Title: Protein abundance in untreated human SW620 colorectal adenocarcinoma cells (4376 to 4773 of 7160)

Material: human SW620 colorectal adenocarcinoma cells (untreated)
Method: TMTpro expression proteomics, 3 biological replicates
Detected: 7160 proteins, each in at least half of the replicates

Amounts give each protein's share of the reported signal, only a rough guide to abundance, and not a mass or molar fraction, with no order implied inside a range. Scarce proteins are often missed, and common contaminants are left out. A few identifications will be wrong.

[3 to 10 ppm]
AACS (Acetoacetyl-CoA synthetase); AAK1 (AP2-associated protein kinase 1); ABHD16A (Phosphatidylserine lipase ABHD16A); ABHD17B (Alpha/beta hydrolase domain-containing protein 17B); ACAD8 (Isobutyryl-CoA dehydrogenase, mitochondrial); ACD (Adrenocortical dysplasia protein homolog); ACOT8 (Acyl-coenzyme A thioesterase 8); ACYP2 (Acylphosphatase-2); ADAMTSL2 (ADAMTS-like protein 2); ADAT2 (tRNA-specific adenosine deaminase 2); AFG2B (ATPase family gene 2 protein homolog B); AGPAT5 (1-acyl-sn-glycerol-3-phosphate acyltransferase epsilon); AHCYL2 (Adenosylhomocysteinase 3); AKR7A3 (Aldo-keto reductase family 7 member A3); ALAD (Delta-aminolevulinic acid dehydratase); ALG9 (Alpha-1,2-mannosyltransferase ALG9); ALKBH3 (Alpha-ketoglutarate-dependent dioxygenase alkB homolog 3); AMFR (E3 ubiquitin-protein ligase AMFR); ANKRD52 (Serine/threonine-protein phosphatase 6 regulatory ankyrin repeat subunit C); ANKRD54 (Ankyrin repeat domain-containing protein 54); AP1S1 (AP-1 complex subunit sigma-1A); AP4S1 (AP-4 complex subunit sigma-1); APBB2 (Amyloid beta precursor protein binding family B member 2); APTX (Aprataxin); ARAF (Serine/threonine-protein kinase A-Raf); ARFRP1 (ADP-ribosylation factor-related protein 1); ARHGAP17 (Rho GTPase-activating protein 17); ARHGAP21 (Rho GTPase-activating protein 21).
ARHGAP35 (Rho GTPase-activating protein 35); ARHGAP5 (Rho GTPase-activating protein 5); ARID3A (AT-rich interactive domain-containing protein 3A); ARL14EP (ARL14 effector protein); ARL15 (ADP-ribosylation factor-like protein 15); ARPP19 (cAMP-regulated phosphoprotein 19); ATM (Serine-protein kinase ATM); ATP5MJ (ATP synthase F(0) complex subunit j, mitochondrial); ATP6AP1 (V-type proton ATPase subunit S1); ATP6V0A2 (V-type proton ATPase 116 kDa subunit a 2); ATR (Serine/threonine-protein kinase ATR); ATRAID (All-trans retinoic acid-induced differentiation factor); ATRN (Attractin); ATXN3 (Ataxin-3); BCAM (Basal cell adhesion molecule); BCKDK (Branched-chain alpha-ketoacid dehydrogenase kinase); BCL7C (B-cell CLL/lymphoma 7 protein family member C); BET1 (BET1 homolog); BIRC2 (Baculoviral IAP repeat-containing protein 2); BLOC1S3 (Biogenesis of lysosome-related organelles complex 1 subunit 3); BLOC1S5 (Biogenesis of lysosome-related organelles complex 1 subunit 5); BRD9 (Bromodomain-containing protein 9); BTBD2 (BTB/POZ domain-containing protein 2); C11orf68 (UPF0696 protein C11orf68); C1orf122 (Uncharacterized protein C1orf122); CABIN1 (Calcineurin-binding protein cabin-1); CADPS2 (Calcium-dependent secretion activator 2); CAPN7 (Calpain-7).
CASZ1 (Zinc finger protein castor homolog 1); CCDC97 (Coiled-coil domain-containing protein 97); CCNY (Cyclin-Y); CDC45 (Cell division control protein 45 homolog); CDCA5 (Sororin); CENATAC (Centrosomal AT-AC splicing factor); CENPT (Centromere protein T); CEP41 (Centrosomal protein of 41 kDa); CEP85 (Centrosomal protein of 85 kDa); CFAP36 (Cilia- and flagella-associated protein 36); CFL2 (Cofilin-2); CHCHD1 (Small ribosomal subunit protein mS37); CHCHD10 (Coiled-coil-helix-coiled-coil-helix domain-containing protein 10, mitochondrial); CHD1L (Chromodomain-helicase-DNA-binding protein 1-like); CHN2 (Beta-chimaerin); CHTF18 (Chromosome transmission fidelity protein 18 homolog); CIB1 (Calcium and integrin-binding protein 1); CMC4 (Cx9C motif-containing protein 4); CMSS1 (Protein CMSS1); CNOT7 (CCR4-NOT transcription complex subunit 7); COA6 (Cytochrome c oxidase assembly factor 6 homolog); COL2A1 (Collagen alpha-1(II) chain); COL5A1 (Collagen alpha-1(V) chain); COL6A3 (Collagen alpha-3(VI) chain); COQ7 (NADPH-dependent 3-demethoxyubiquinone 3-hydroxylase, mitochondrial); COX16 (Cytochrome c oxidase assembly protein COX16 homolog, mitochondrial); COX7A2L (Cytochrome c oxidase subunit 7A2-like, mitochondrial); CST3 (Cystatin-C).
CTU2 (Cytoplasmic tRNA 2-thiolation protein 2); CUSTOS (Protein CUSTOS); CXXC5 (CXXC-type zinc finger protein 5); CYFIP2 (Cytoplasmic FMR1-interacting protein 2); DAD1 (Dolichyl-diphosphooligosaccharide--protein glycosyltransferase subunit DAD1); DAXX (Death domain-associated protein 6); DDX12P (Putative ATP-dependent DNA helicase DDX12); DHX33 (ATP-dependent RNA helicase DHX33); DHX57 (Putative ATP-dependent RNA helicase DHX57); DNAH10 (Dynein axonemal heavy chain 10); DNAJC21 (DnaJ homolog subfamily C member 21); DNAJC5 (DnaJ homolog subfamily C member 5); DNASE2 (Deoxyribonuclease-2-alpha); DSCC1 (Sister chromatid cohesion protein DCC1); DTL (Denticleless protein homolog); DYNC1I1 (Cytoplasmic dynein 1 intermediate chain 1); EARS2 (Nondiscriminating glutamyl-tRNA synthetase EARS2, mitochondrial); EBP (3-beta-hydroxysteroid-Delta(8),Delta(7)-isomerase); ECSIT (Evolutionarily conserved signaling intermediate in Toll pathway, mitochondrial); EFEMP1 (EGF-containing fibulin-like extracellular matrix protein 1); EHMT2 (Histone-lysine N-methyltransferase EHMT2); EIF4ENIF1 (Eukaryotic translation initiation factor 4E transporter); EMC3 (ER membrane protein complex subunit 3); EP400 (E1A-binding protein p400); ERCC3 (General transcription and DNA repair factor IIH helicase/translocase subunit XPB); ESS2 (Splicing factor ESS-2 homolog); ETFDH (Electron transfer flavoprotein-ubiquinone oxidoreductase, mitochondrial); EVI5L (EVI5-like protein).
EXD2 (Exonuclease 3'-5' domain-containing protein 2); FAM114A2 (Protein FAM114A2); FANCD2 (Fanconi anemia group D2 protein); FBXO7 (F-box only protein 7); FGD4 (FYVE, RhoGEF and PH domain-containing protein 4); FGL2 (Fibroleukin); FHL3 (Four and a half LIM domains protein 3); FIGNL1 (Fidgetin-like protein 1); FKBP1B (Peptidyl-prolyl cis-trans isomerase FKBP1B); FKBP7 (Peptidyl-prolyl cis-trans isomerase FKBP7); FMNL1 (Formin-like protein 1); FMNL2 (Formin-like protein 2); FOSL1 (Fos-related antigen 1); FOXRED1 (FAD-dependent oxidoreductase domain-containing protein 1); FRA10AC1 (Protein FRA10AC1); FRMD8 (FERM domain-containing protein 8); FUCA2 (Plasma alpha-L-fucosidase); FYCO1 (FYVE and coiled-coil domain-containing protein 1); FYN (Tyrosine-protein kinase Fyn); GALNT6 (Polypeptide N-acetylgalactosaminyltransferase 6); GAMT (Guanidinoacetate N-methyltransferase); GAN (Gigaxonin); GAP43 (Neuromodulin); GEMIN4 (Gem-associated protein 4); GEMIN6 (Gem-associated protein 6); GFRA3 (GDNF family receptor alpha-3); GHDC (GH3 domain-containing protein); GJB1 (Gap junction beta-1 protein).
GLTP (Glycolipid transfer protein); GMEB1 (Glucocorticoid modulatory element-binding protein 1); GMIP (GEM-interacting protein); GMNN (Geminin); GNG4 (Guanine nucleotide-binding protein G(I)/G(S)/G(O) subunit gamma-4); GNPDA2 (Glucosamine-6-phosphate deaminase 2); GPR107 (Protein GPR107); GRB7 (Growth factor receptor-bound protein 7); GSN (Gelsolin); GTF3C6 (General transcription factor 3C polypeptide 6); GTPBP1 (GTP-binding protein 1); GYS1 (Glycogen [starch] synthase, muscle); HAUS4 (HAUS augmin-like complex subunit 4); HDAC3 (Histone deacetylase 3); HDAC7 (Histone deacetylase 7); HDDC2 (5'-deoxynucleotidase HDDC2); HDHD2 (Haloacid dehalogenase-like hydrolase domain-containing protein 2); HGD (Homogentisate 1,2-dioxygenase); HLA-A (HLA class I histocompatibility antigen, A alpha chain); HNF4A (Hepatocyte nuclear factor 4-alpha); HS1BP3 (HCLS1-binding protein 3); HSD17B8 ((3R)-3-hydroxyacyl-CoA dehydrogenase); HTRA2 (Serine protease HTRA2, mitochondrial); HUS1 (Checkpoint protein HUS1); IFT81 (Intraflagellar transport protein 81 homolog); IGFBP2 (Insulin-like growth factor-binding protein 2); IMPA2 (Inositol monophosphatase 2); ING1 (Inhibitor of growth protein 1).
ING5 (Inhibitor of growth protein 5); INPP1 (Inositol polyphosphate 1-phosphatase); INTS10 (Integrator complex subunit 10); INTS7 (Integrator complex subunit 7); INTS8 (Integrator complex subunit 8); IP6K1 (Inositol hexakisphosphate kinase 1); IRAK4 (Interleukin-1 receptor-associated kinase 4); ITFG2 (KICSTOR complex protein ITFG2); JMJD6 (Bifunctional arginine demethylase and lysyl-hydroxylase JMJD6); JUN (Transcription factor Jun); KANK2 (KN motif and ankyrin repeat domain-containing protein 2); KATNA1 (Katanin p60 ATPase-containing subunit A1); KCTD3 (BTB/POZ domain-containing protein KCTD3); KCTD5 (BTB/POZ domain-containing protein KCTD5); KIAA0319L (Dyslexia-associated protein KIAA0319-like protein); KIAA2013 (Uncharacterized protein KIAA2013); KIDINS220 (Kinase D-interacting substrate of 220 kDa); KIZ (Centrosomal protein kizuna); KLHDC4 (Kelch domain-containing protein 4); KLHL25 (Kelch-like protein 25); KNL1 (Outer kinetochore KNL1 complex subunit KNL1); LRP5 (Low-density lipoprotein receptor-related protein 5); LRRC20 (Leucine-rich repeat-containing protein 20); LRRC42 (Leucine-rich repeat-containing protein 42); MADD (MAP kinase-activating death domain protein); MALSU1 (Mitochondrial assembly of ribosomal large subunit protein 1); MAP3K7 (Mitogen-activated protein kinase kinase kinase 7); MARCHF5 (E3 ubiquitin-protein ligase MARCHF5).
MB21D2 (Nucleotidyltransferase MB21D2); MBD2 (Methyl-CpG-binding domain protein 2); MCUR1 (Mitochondrial calcium uniporter regulator 1); MECR (Enoyl-[acyl-carrier-protein] reductase, mitochondrial); MED13 (Mediator of RNA polymerase II transcription subunit 13); MED16 (Mediator of RNA polymerase II transcription subunit 16); MED27 (Mediator of RNA polymerase II transcription subunit 27); MIOS (GATOR2 complex protein MIOS); MIS18BP1 (Mis18-binding protein 1); MITD1 (MIT domain-containing protein 1); MLKL (Mixed lineage kinase domain-like protein); MON1B (Vacuolar fusion protein MON1 homolog B); MON2 (Protein MON2 homolog); MPDU1 (Mannose-P-dolichol utilization defect 1 protein); MRFAP1 (MORF4 family-associated protein 1); MRPS17 (Small ribosomal subunit protein uS17m); MRTFB (Myocardin-related transcription factor B); MSRB2 (Methionine-R-sulfoxide reductase B2, mitochondrial); MTCH1 (Mitochondrial carrier homolog 1); MTFP1 (Mitochondrial fission process protein 1); MTFR1 (Mitochondrial fission regulator 1); MVB12A (Multivesicular body subunit 12A); NAB2 (NGFI-A-binding protein 2); NABP2 (SOSS complex subunit B1); NCAPH2 (Condensin-2 complex subunit H2); NECAP1 (Adaptin ear-binding coat-associated protein 1); NEK6 (Serine/threonine-protein kinase Nek6); NFYC (Nuclear transcription factor Y subunit gamma).
NGDN (Neuroguidin); NHSL1 (NHS-like protein 1); NME6 (Nucleoside diphosphate kinase 6); NOTCH1 (Neurogenic locus notch homolog protein 1); NRBP1 (Nuclear receptor-binding protein); NSMCE2 (E3 SUMO-protein ligase NSE2); NSMCE3 (Non-structural maintenance of chromosomes element 3 homolog); OGFOD2 (2-oxoglutarate and iron-dependent oxygenase domain-containing protein 2); OSBPL11 (Oxysterol-binding protein-related protein 11); PACS1 (Phosphofurin acidic cluster sorting protein 1); PAXBP1 (PAX3- and PAX7-binding protein 1); PAXIP1 (PAX-interacting protein 1); PAXX (Protein PAXX); PCBP3 (Poly(rC)-binding protein 3); PCTP (Phosphatidylcholine transfer protein); PEX3 (Peroxisomal biogenesis factor 3); PEX6 (Peroxisomal ATPase PEX6); PHACTR4 (Phosphatase and actin regulator 4); PHLDA2 (Pleckstrin homology-like domain family A member 2); PIP4K2A (Phosphatidylinositol 5-phosphate 4-kinase type-2 alpha); PLA2G15 (Lysosomal phospholipase A and acyltransferase); PLEK (Pleckstrin); PLEKHA7 (Pleckstrin homology domain-containing family A member 7); PLVAP (Plasmalemma vesicle-associated protein); PMS1 (PMS1 protein homolog 1); PMS2 (Mismatch repair endonuclease PMS2); POLR3C (DNA-directed RNA polymerase III subunit RPC3); POLR3F (DNA-directed RNA polymerase III subunit RPC6).
POTEKP (Putative beta-actin-like protein 3); POU2F1 (POU domain, class 2, transcription factor 1); PPP2R5A (Serine/threonine-protein phosphatase 2A 56 kDa regulatory subunit alpha isoform); PPP3CB (Serine/threonine-protein phosphatase 2B catalytic subunit beta isoform); PPP6R2 (Serine/threonine-protein phosphatase 6 regulatory subunit 2); PRKD1 (Serine/threonine-protein kinase D1); PRORP (Mitochondrial ribonuclease P catalytic subunit); PRPF18 (Pre-mRNA-splicing factor 18); PRPF38B (Pre-mRNA-splicing factor 38B); PRXL2B (Prostamide/prostaglandin F synthase); PSMB10 (Proteasome subunit beta type-10); PSMB8 (Proteasome subunit beta type-8); PSMG3 (Proteasome assembly chaperone 3); PSMG4 (Proteasome assembly chaperone 4); PSTPIP2 (Proline-serine-threonine phosphatase-interacting protein 2); PTAR1 (Protein prenyltransferase alpha subunit repeat-containing protein 1); PTDSS2 (Phosphatidylserine synthase 2); PTGR2 (Prostaglandin reductase 2); PTPMT1 (Phosphatidylglycerophosphatase and protein-tyrosine phosphatase 1); PTPRA (Receptor-type tyrosine-protein phosphatase alpha); PTPRE (Receptor-type tyrosine-protein phosphatase epsilon); PTPRF (Receptor-type tyrosine-protein phosphatase F); PYCR3 (Pyrroline-5-carboxylate reductase 3); PYROXD1 (Pyridine nucleotide-disulfide oxidoreductase domain-containing protein 1); QSOX2 (Sulfhydryl oxidase 2); RAMAC (RNA guanine-N7 methyltransferase activating subunit); RARS2 (Probable arginine--tRNA ligase, mitochondrial); RB1CC1 (RB1-inducible coiled-coil protein 1).
RBBP9 (Serine hydrolase RBBP9); RBM12B (RNA-binding protein 12B); RBM38 (RNA-binding protein 38); RBM4B (RNA-binding protein 4B); RBMX2 (RNA-binding motif protein, X-linked 2); RC3H1 (Roquin-1); RDH10 (Retinol dehydrogenase 10); RETREG3 (Reticulophagy regulator 3); REV3L (DNA polymerase zeta catalytic subunit); RFT1 (Man(5)GlcNAc(2)-PP-dolichol translocation protein RFT1); RFX1 (MHC class II regulatory factor RFX1); RING1 (E3 ubiquitin-protein ligase RING1); RIOK3 (Serine/threonine-protein kinase RIO3); RIPOR1 (Rho family-interacting cell polarization regulator 1); RNASE4 (Ribonuclease 4); RNASET2 (Ribonuclease T2); RNF126 (E3 ubiquitin-protein ligase RNF126); RNF185 (E3 ubiquitin-protein ligase RNF185); RPRD1A (Regulation of nuclear pre-mRNA domain-containing protein 1A); RRM2B (Ribonucleoside-diphosphate reductase subunit M2 B); RSBN1 (Lysine-specific demethylase 9); S100A3 (Protein S100-A3); SAMD1 (Sterile alpha motif domain-containing protein 1); SCFD2 (Sec1 family domain-containing protein 2); SEC11C (Signal peptidase complex catalytic subunit SEC11C); SELENOO (Protein adenylyltransferase SelO, mitochondrial); SERPINI1 (Neuroserpin); SETX (Probable helicase senataxin).
SFXN4 (Sideroflexin-4); SGF29 (SAGA-associated factor 29); SH3BP4 (SH3 domain-binding protein 4); SHC1 (SHC-transforming protein 1); SHQ1 (Protein SHQ1 homolog); SINHCAF (SIN3-HDAC complex-associated factor); SIRT5 (NAD-dependent protein deacylase sirtuin-5, mitochondrial); SKA3 (Spindle and kinetochore-associated protein 3); SLC1A4 (Neutral amino acid transporter A); SLC37A4 (Glucose-6-phosphate exchanger SLC37A4); SLC38A1 (Sodium-coupled neutral amino acid symporter 1); SLC38A2 (Sodium-coupled neutral amino acid symporter 2); SLC38A5 (Sodium-coupled neutral amino acid transporter 5); SLC7A1 (High affinity cationic amino acid transporter 1); SMOX (Spermine oxidase); SMPD1 (Sphingomyelin phosphodiesterase); SMPD2 (Sphingomyelin phosphodiesterase 2); SNTB2 (Beta-2-syntrophin); SPG7 (Mitochondrial inner membrane m-AAA protease component paraplegin); SRGAP2 (SLIT-ROBO Rho GTPase-activating protein 2); SRSF8 (Serine/arginine-rich splicing factor 8); SSBP3 (Single-stranded DNA-binding protein 3); STAMBPL1 (AMSH-like protease); STAT5B (Signal transducer and activator of transcription 5B); STK32C (Serine/threonine-protein kinase 32C); STX10 (Syntaxin-10); STX2 (Syntaxin-2); SURF1 (Surfeit locus protein 1).
SYNE3 (Nesprin-3); TCF12 (Transcription factor 12); TELO2 (Telomere length regulation protein TEL2 homolog); TENT4B (Terminal nucleotidyltransferase 4B); TEX264 (Testis-expressed protein 264); TFAP4 (Transcription factor AP-4); TGS1 (Trimethylguanosine synthase); THBS3 (Thrombospondin-3); TIPIN (TIMELESS-interacting protein); TMEM163 (Transmembrane protein 163); TMEM41A (Transmembrane protein 41A); TNIP1 (TNFAIP3-interacting protein 1); TOM1L1 (TOM1-like protein 1); TRAPPC12 (Trafficking protein particle complex subunit 12); TRAPPC4 (Trafficking protein particle complex subunit 4); TRAPPC5 (Trafficking protein particle complex subunit 5); TRIM24 (Transcription intermediary factor 1-alpha); TRIM65 (E3 ubiquitin-protein ligase TRIM65); TRMU (Mitochondrial tRNA-specific 2-thiouridylase 1); TRPV2 (Transient receptor potential cation channel subfamily V member 2); TSEN2 (tRNA-splicing endonuclease subunit Sen2); TSEN54 (tRNA-splicing endonuclease subunit Sen54); TSPAN15 (Tetraspanin-15); TSR3 (18S rRNA aminocarboxypropyltransferase); TSSC4 (U5 small nuclear ribonucleoprotein TSSC4); TTC14 (Tetratricopeptide repeat protein 14); TTC19 (Tetratricopeptide repeat protein 19, mitochondrial); TTC33 (Tetratricopeptide repeat protein 33).
TTF1 (Transcription termination factor 1); TTI1 (TELO2-interacting protein 1 homolog); TYW5 (tRNA wybutosine-synthesizing protein 5); UBASH3B (Ubiquitin-associated and SH3 domain-containing protein B); UBE2F (NEDD8-conjugating enzyme UBE2F); UBR2 (E3 ubiquitin-protein ligase UBR2); ULBP3 (UL16-binding protein 3); UNK (RING finger protein unkempt homolog); UQCR10 (Cytochrome b-c1 complex subunit 9); USP16 (Ubiquitin carboxyl-terminal hydrolase 16); VIRMA (Protein virilizer homolog); VPS8 (Vacuolar protein sorting-associated protein 8 homolog); VWA8 (von Willebrand factor A domain-containing protein 8); WASF1 (Actin-binding protein WASF1); WDR13 (WD repeat-containing protein 13); WDR59 (GATOR2 complex protein WDR59); WDR6 (tRNA (34-2'-O)-methyltransferase regulator WDR6); WDR91 (WD repeat-containing protein 91); WDR97 (WD repeat-containing protein 97); WDSUB1 (WD repeat, SAM and U-box domain-containing protein 1); WIZ (Protein Wiz); WNK2 (Serine/threonine-protein kinase WNK2); WWOX (WW domain-containing oxidoreductase); XPC (DNA repair protein complementing XP-C cells); YBX2 (Y-box-binding protein 2); ZBED1 (E3 SUMO-protein ligase ZBED1); ZDHHC17 (Palmitoyltransferase ZDHHC17); ZFYVE26 (Zinc finger FYVE domain-containing protein 26).
ZKSCAN1 (Zinc finger protein with KRAB and SCAN domains 1); ZMYM2 (Zinc finger MYM-type protein 2); ZNF185 (Zinc finger protein 185); ZNF503 (Zinc finger protein 503); ZNF507 (Zinc finger protein 507); ZNF608 (Zinc finger protein 608).